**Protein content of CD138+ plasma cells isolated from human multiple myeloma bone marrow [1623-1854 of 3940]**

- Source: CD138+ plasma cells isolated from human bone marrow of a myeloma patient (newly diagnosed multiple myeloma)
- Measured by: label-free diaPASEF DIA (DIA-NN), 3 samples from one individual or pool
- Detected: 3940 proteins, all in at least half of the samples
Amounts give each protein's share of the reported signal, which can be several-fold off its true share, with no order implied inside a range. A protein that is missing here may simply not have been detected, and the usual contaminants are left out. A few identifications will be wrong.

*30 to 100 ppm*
- ABCF2
- ABHD16A
- ACADS
- ACSF2
- ADAM10
- AGFG1
- AGO1
- ALDH5A1
- ANXA4
- ARF4
- ARG1
- ARL1
- ASNS
- ATP1B3
- ATP6V1A
- ATP6V1E1
- AZGP1
- BAG1
- BAZ1B
- BET1L
- BRCC3
- BRIX1
- BRK1
- BUB3
- BUD23
- BUD31
- CAMK2D
- CCAR1
- CCAR2
- CDK5
- CERS2
- CHCHD2
- CHCHD6
- CHD4
- CHMP2A
- CLIC2
- CLPB
- COG5
- COPS7A
- COPS8
- COQ6
- CPSF7
- CPVL
- CTPS1
- CTSA
- CTSL
- CUL4B
- CYP20A1
- DCAF8
- DCUN1D1
- DDX27
- DDX3Y
- DDX54
- DGLUCY
- DHCR7
- DNAJA3
- DNAJC10
- DNAJC2
- DOK3
- DPY19L1
- DTD1
- DUSP12
- DYNC1LI1
- EDEM3
- FCRLA
- FLAD1
- FLNA
- FMC1
- FOXO3
- GAMT
- GBF1
- GCA
- GFER
- GFM2
- GFPT1
- GIGYF2
- GIT2
- GLA
- GNB2
- GNG7
- GNL3
- GOLGA4
- GOLPH3L
- GSS
- GSTM2
- GTF2F2
- GTPBP6
- GUK1
- HCFC1
- HID1
- HK1
- HM13
- HMGB3
- ICAM3
- IGHM
- JUP
- KANK1
- KPNA1
- LAMP1
- LARP7
- LAX1
- LBR
- LDAH
- LGALSL
- LUC7L3
- LYN
- MAPKAPK2
- MCTS1
- MEF2C
- MEPCE
- MFF
- MICOS13
- MRPL16
- MRPL19
- MRPL24
- MRPL30
- MRPL43
- MRPL9
- MRPS10
- MRPS25
- MRPS26
- MRTO4
- MTIF2
- MTREX
- MTX1
- MYCBP2
- NADK2
- NAGK
- NDUFAB1
- NEK9
- NFXL1
- NLE1
- NOC3L
- NSUN5
- NUDCD2
- NUDT5
- NUDT9
- NUP153
- NUP210
- NUP214
- NUP98
- OAS2
- OXLD1
- PAFAH1B3
- PCYT1A
- PDP1
- PES1
- PFDN2
- PFKM
- PFN2
- PHF6
- PIGBOS1
- PIN4
- POGLUT1
- POLR1D
- POLR1F
- POLR2I
- PPIL3
- PRKCB
- PRPF31
- PRPF8
- PRPSAP2
- PSMB4
- PUS1
- QPCTL
- RAB3GAP1
- RABL6
- RANBP3
- RANGAP1
- RAVER1
- RBM4
- RCC2
- RCSD1
- RDX
- RER1
- REXO2
- RHOG
- RNASE7
- RNF14
- RPL7L1
- RRS1
- RTCA
- RWDD1
- SF3B3
- SF3B6
- SIL1
- SIRT3
- SKIC2
- SKIC8
- SLC12A9
- SLC27A4
- SMU1
- SNAP23
- SPAG9
- SQSTM1
- SRRM1
- SRRM2
- STIM1
- STK4
- STUB1
- STX12
- STX5
- SUPT5H
- SUPT6H
- SYAP1
- TF
- THEM4
- THOC3
- THOC6
- THOC7
- TMCO1
- TMEM209
- TMEM214
- TMX2
- TNPO3
- TOP2B
- TPD52L2
- TRIM4
- TRMT10C
- TSR1
- UBXN7
- UIMC1
- UROD
- VAV1
- VPS37B
- VTN
- WDR18
- XPO1
- XRN2
- ZMPSTE24
- ZNF180
- ZRANB2